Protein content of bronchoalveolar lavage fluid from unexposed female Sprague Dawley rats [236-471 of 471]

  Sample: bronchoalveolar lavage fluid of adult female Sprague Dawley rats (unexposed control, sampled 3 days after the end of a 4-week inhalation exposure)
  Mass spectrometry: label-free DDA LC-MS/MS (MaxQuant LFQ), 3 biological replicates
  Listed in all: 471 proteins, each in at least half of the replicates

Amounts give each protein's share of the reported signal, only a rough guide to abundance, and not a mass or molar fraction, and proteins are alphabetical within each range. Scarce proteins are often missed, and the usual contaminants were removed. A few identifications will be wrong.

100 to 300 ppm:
gene	protein_id	description
Abhd14b	Q6DGG1	Putative protein-lysine deacylase ABHD14B
Aco2	Q9ER34	Aconitate hydratase, mitochondrial
Agt	P01015	Angiotensinogen
Alad	P06214	Delta-aminolevulinic acid dehydratase
Alcam	O35112	CD166 antigen
Anxa3	P14669	Annexin A3
Arf1/Arf3/Arf2/…	P84079	ADP-ribosylation factor 1
Azgp1	Q63678	Zinc-alpha-2-glycoprotein
C5	P08650	Complement C5
C9	Q62930	Complement component C9
Capn2	Q07009	Calpain-2 catalytic subunit
Capns1	Q64537	Calpain small subunit 1
Cct4	Q7TPB1	T-complex protein 1 subunit delta
Cfd	P32038	Complement factor D
Cfi	Q9WUW3	Complement factor I
Chi3l1	Q9WTV1	Chitinase-3-like protein 1
Cltc	P11442	Clathrin heavy chain 1
Cpm	D4A9Q5	
Cstb	P01041	Cystatin-B
Ctsd	P24268	Cathepsin D
Ddt	P80254	D-dopachrome decarboxylase
Dpep1	P31430	Dipeptidase 1
Dpysl2	P47942	Dihydropyrimidinase-related protein 2
Eif4a1	Q6P3V8	RNA helicase
Eml2	Q6P6T4	Echinoderm microtubule-associated protein-like 2
Fabp5	P55053	Fatty acid-binding protein 5
Fam3c	Q810F4	Protein FAM3C
Fth1	P19132	Ferritin heavy chain
G6pdx	P05370	Glucose-6-phosphate 1-dehydrogenase
Glo1	Q6P7Q4	Lactoylglutathione lyase
Glod4	Q5I0D1	Glyoxalase domain-containing protein 4
Gpi	Q6P6V0	Glucose-6-phosphate isomerase
Gpx2	P83645	Glutathione peroxidase 2
Hsph1	Q66HA8	Heat shock protein 105 kDa
Ldhb	P42123	L-lactate dehydrogenase B chain
Lgals3bp	O70513	Galectin-3-binding protein
LOC691828	M0RA79	
Npm1	P13084	Nucleophosmin
P01835	P01835	Ig kappa chain C region, B allele
Pdpn	Q64294	Podoplanin
Phpt1	D3ZP47	
Prdx3	Q9Z0V6	Thioredoxin-dependent peroxide reductase, mitochondrial
Psme1	Q63797	Proteasome activator complex subunit 1
Ptma	P06302	Prothymosin alpha
Ptms	P04550	Parathymosin
Q5U2Q3	Q5U2Q3	Ester hydrolase C11orf54 homolog
Rack1	P63245	Small ribosomal subunit protein RACK1
Ran/Rasl2-9	P62828	GTP-binding nuclear protein Ran
Rps21	P05765	Small ribosomal subunit protein eS21
Rpsa	P38983	Small ribosomal subunit protein uS2
Ruvbl2	G3V8T5	RuvB-like helicase
S100a4	P05942	Protein S100-A4
Serpina4	Q5M8C3	Serpin family A member 4
Serpinf1	Q80ZA3	Serine (Or cysteine) peptidase inhibitor, clade F, member 1
Serping1	Q6P734	Plasma protease C1 inhibitor
Sh3bgrl	B5DFD8	SH3 domain-binding glutamic acid-rich-like protein
Skp1	Q6PEC4	S-phase kinase-associated protein 1
Sparc	P16975	SPARC
Sri	B0BNJ1	LOC683667 protein
Sumo2/Sumo3	P61959	Small ubiquitin-related modifier 2
Tmpo	Q62733	Lamina-associated polypeptide 2, isoform beta
Wdr1	Q5RKI0	WD repeat-containing protein 1

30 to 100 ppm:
gene	protein_id	description
A0A0G2JSQ4	A0A0G2JSQ4	
A0A0G2JVG3	A0A0G2JVG3	Pyruvate kinase
A0A0G2K7X7	A0A0G2K7X7	
Acat1	P17764	Acetyl-CoA acetyltransferase, mitochondrial
Ace2	Q5EGZ1	Angiotensin-converting enzyme 2
Acly	P16638	ATP-citrate synthase
Aco1	Q63270	Cytoplasmic aconitate hydratase
Acp1	P41498	Low molecular weight phosphotyrosine protein phosphatase
Actn1	Q9Z1P2	Alpha-actinin-1
Actr2	Q5M7U6	Actin-related protein 2
Adh5	P12711	Alcohol dehydrogenase class-3
Adss	D4AEP0	Adenylosuccinate synthetase isozyme 2
Adssl1	M0R629	Adenylosuccinate synthetase isozyme 1
Ak1	P39069	Adenylate kinase isoenzyme 1
Aldh7a1	Q64057	Alpha-aminoadipic semialdehyde dehydrogenase
Aldh9a1	Q9JLJ3	4-trimethylaminobutyraldehyde dehydrogenase
Alpl	P08289	Alkaline phosphatase, tissue-nonspecific isozyme
Anxa11	Q5XI77	Annexin
Anxa7	Q6IRJ7	Annexin
Aprt	P36972	Adenine phosphoribosyltransferase
Arhgdib	Q5M860	
Arpc3	B2GV73	Actin-related protein 2/3 complex subunit 3
Arpc4	B2RZ72	
Atic	O35567	Bifunctional purine biosynthesis protein ATIC
Atp5f1a	P15999	ATP synthase F(1) complex subunit alpha, mitochondrial
Blvra	Q6AZ33	Biliverdin reductase A
Cacybp	Q6AYK6	Calcyclin-binding protein
Cand1	P97536	Cullin-associated NEDD8-dissociated protein 1
Cap1	Q08163	Adenylyl cyclase-associated protein 1
Capza2	Q3T1K5	F-actin-capping protein subunit alpha-2
Casp6	O35397	Caspase-6
Cbr1	P47727	Carbonyl reductase [NADPH] 1
Cct3	Q6P502	T-complex protein 1 subunit gamma
Cct5	Q68FQ0	T-complex protein 1 subunit epsilon
Cct7	D4AC23	T-complex protein 1 subunit eta
Cdh1	Q9R0T4	Cadherin-1
Cdv3	Q5XIM5	Protein CDV3 homolog
Ckm	P00564	Creatine kinase M-type
Ckmt1	P25809	Creatine kinase U-type, mitochondrial
Clic5	Q9EPT8	Chloride intracellular channel protein 5
Clic6	Q811Q2	Chloride intracellular channel protein 6
Col3a1	P13941	Collagen alpha-1(III) chain
Copa	G3V6T1	Coatomer subunit alpha
Cops3	Q68FW9	COP9 signalosome complex subunit 3
Coro1a	Q91ZN1	Coronin-1A
Cotl1	B0BNA5	Coactosin-like protein
Crip1	P63255	Cysteine-rich protein 1
Cycs	P62898	Cytochrome c, somatic
Dnaja4	Q4QR73	DnaJ (Hsp40) homolog, subfamily A, member 4
Dnpep	Q4V8H5	Aspartyl aminopeptidase
Dync1h1	P38650	Cytoplasmic dynein 1 heavy chain 1
Dynlrb2	D4A0A0	Dynein light chain roadblock
Eef1b2	A6IPG1	Elongation factor 1-beta
Eef1g	Q68FR6	Elongation factor 1-gamma
Eif1	B0K008	Eukaryotic translation initiation factor 1
Eif4a2	Q5RKI1	Eukaryotic initiation factor 4A-II
Eif5a	Q3T1J1	Eukaryotic translation initiation factor 5A-1
Enpep	P50123	Glutamyl aminopeptidase
Eps8l2	F7DLY1	Epidermal growth factor receptor kinase substrate 8-like protein 2
Erh	B2RYQ5	Enhancer of rudimentary homolog
Etfa	P13803	Electron transfer flavoprotein subunit alpha, mitochondrial
Etfb	Q68FU3	Electron transfer flavoprotein subunit beta
F12	D3ZTE0	Coagulation factor XII
Fkbp4	Q9QVC8	Peptidyl-prolyl cis-trans isomerase FKBP4
Ftl1/Ripor2	P02793	Ferritin light chain 1
Galm	Q66HG4	Galactose mutarotase
Gdi2	P50399	Rab GDP dissociation inhibitor beta
Gmfb	Q63228	Glia maturation factor beta
Gp2	P19218	Pancreatic secretory granule membrane major glycoprotein GP2
Gpd1	O35077	Glycerol-3-phosphate dehydrogenase [NAD(+)], cytoplasmic
Gpd1l	D3ZAP9	Glycerol-3-phosphate dehydrogenase
Gsr	P70619	Glutathione reductase
Hexb	Q6AXR4	Beta-hexosaminidase subunit beta
Hnrnpa3	Q6URK4	Heterogeneous nuclear ribonucleoprotein A3
Hnrnpf	Q794E4	Heterogeneous nuclear ribonucleoprotein F
Hnrnpu	Q6IMY8	Heterogeneous nuclear ribonucleoprotein U
Hsp90b1	Q66HD0	Endoplasmin
Hspd1	P63039	60 kDa heat shock protein, mitochondrial
Iah1	Q711G3	Isoamyl acetate-hydrolyzing esterase 1 homolog
Icoslg	F1LVL2	Inducible T-cell co-stimulator ligand
Idh3a	Q99NA5	Isocitrate dehydrogenase [NAD] subunit alpha, mitochondrial
Ighv7-1	F1LXY6	
Il1rap	Q63621	Interleukin-1 receptor accessory protein
Inpp1	Q5RJK6	
Itih2	D3ZFH5	Inter-alpha-trypsin inhibitor heavy chain 2
Lgals3	P08699	Galectin-3
Lifr	O70535	Leukemia inhibitory factor receptor
LOC100912012	D3ZUU6	
Lrg1	Q5I0E1	Leucine-rich alpha-2-glycoprotein 1
Lum	P51886	Lumican
Lztfl1	Q562C6	Leucine zipper transcription factor-like protein 1
Me1	P13697	NADP-dependent malic enzyme
Mtpn	P62775	Myotrophin
Naca	B2RYX0	Naca protein
Npepps	F1M9V7	Aminopeptidase
Nsfl1c	O35987	NSFL1 cofactor p47
Orm1	P02764	Alpha-1-acid glycoprotein
Otub1	B2RYG6	Ubiquitin thioesterase OTUB1
Pdcd6ip	Q9QZA2	Programmed cell death 6-interacting protein
Pdlim1	P52944	PDZ and LIM domain protein 1
Pgm2	F7FLB2	Phosphoglucomutase 2
Pir	Q5M827	Pirin
Ppa1	F7EPH4	inorganic diphosphatase
Ppib	P24368	Peptidyl-prolyl cis-trans isomerase B
Ppic	Q6AYQ9	Peptidyl-prolyl cis-trans isomerase
Prkcsh	B1WC34	Glucosidase 2 subunit beta
Psma5	P34064	Proteasome subunit alpha type-5
Psma6	P60901	Proteasome subunit alpha type-6
Psma7	P48004	Proteasome subunit alpha type-7
Psmb1	P18421	Proteasome subunit beta type-1
Psme2	Q63798	Proteasome activator complex subunit 2
Rad23b	Q4KMA2	UV excision repair protein RAD23 homolog B
Rnh1	P29315	Ribonuclease inhibitor
Rpl18	P12001	Large ribosomal subunit protein eL18
Rplp0	P19945	Large ribosomal subunit protein uL10
Rps3	P62909	Small ribosomal subunit protein uS3
Rps8	P62243	Small ribosomal subunit protein eS8
Rsph9	A0A0G2KAI9	Radial spoke head protein 9 homolog
S100g	P02634	Protein S100-G
Scpep1	Q920A6	Retinoid-inducible serine carboxypeptidase
Selenop	P25236	Selenoprotein P
Serpina1	P17475	Alpha-1-antiproteinase
Serpina3m	Q63556	Serine protease inhibitor A3M
Serpinb10	Q8K3K4	Serpin B10
Serpind1	Q64268	Heparin cofactor 2
Set	Q63945	Protein SET
Spata18	Q6AYL6	Mitochondria-eating protein
Sptan1	P16086	Spectrin alpha chain, non-erythrocytic 1
St13	P50503	Hsc70-interacting protein
Sugt1	B0BN85	Protein SGT1 homolog
Tcp1	P28480	T-complex protein 1 subunit alpha
Tpm4	P09495	Tropomyosin alpha-4 chain
Tpt1	P63029	Translationally-controlled tumor protein
Tuba1a/Tuba3a	P68370	Tubulin alpha-1A chain
Tuba4a	Q5XIF6	Tubulin alpha-4A chain
Tubb5	P69897	Tubulin beta-5 chain
Txndc17	B0K010	Thioredoxin domain-containing protein 17
Ube2n	Q9EQX9	Ubiquitin-conjugating enzyme E2 N
Ube2v2	Q7M767	Ubiquitin-conjugating enzyme E2 variant 2
Ugp2	A0A0G2K542	UTP--glucose-1-phosphate uridylyltransferase
Vnn3	D4A183	Vanin 3
Xpnpep1	O54975	Xaa-Pro aminopeptidase 1
Ywhab	P35213	14-3-3 protein beta/alpha

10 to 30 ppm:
gene	accession	protein
Aldh3b1	Q5XI42	Aldehyde dehydrogenase family 3 member B1
Arpc2	P85970	Actin-related protein 2/3 complex subunit 2
Cdc37	Q63692	Hsp90 co-chaperone Cdc37
Dynlrb1	P62628	Dynein light chain roadblock-type 1
Egfr	G3V6K6	Receptor protein-tyrosine kinase
Ehd2	Q4V8H8	EH domain-containing protein 2
Enpp2	Q64610	Autotaxin
Eprs1	Q6TXE9	Bifunctional glutamate/proline--tRNA ligase
Fis1	P84817	Mitochondrial fission 1 protein
Flna	C0JPT7	
Fn1	P04937	Fibronectin
Gclc	P19468	Glutamate--cysteine ligase catalytic subunit
Gnpda1	M0RCH5	Glucosamine-6-phosphate isomerase
Gpt	P25409	Alanine aminotransferase 1
Hspa4l	F7F2F3	Heat shock 70 kDa protein 4L
Marcks	P30009	Myristoylated alanine-rich C-kinase substrate
Npepl1	D4A3E2	Aminopeptidase-like 1
Pgm1	P38652	Phosphoglucomutase-1
Ppp2r4	B2RYQ2	Serine/threonine-protein phosphatase 2A activator
Prom1	Q91XN5	Prominin 1
Prss8	Q9ES87	Prostasin
Psmc3	Q63569	26S proteasome regulatory subunit 6A
Psmc5	P62198	26S proteasome regulatory subunit 8
Psmd2	Q4FZT9	26S proteasome non-ATPase regulatory subunit 2
Ptprm	A0A0G2K8V0	Protein-tyrosine-phosphatase
Rpl23a	P62752	Large ribosomal subunit protein uL23
Sema4a	F7F3I7	Semaphorin-4A
Sh3bgrl3	B2RZ27	SH3 domain-binding glutamic acid-rich-like protein 3
Thbs1	A0A0G2JV24	Thrombospondin-1
Tmod3	Q6AXW2	
Xdh	P22985	Xanthine dehydrogenase/oxidase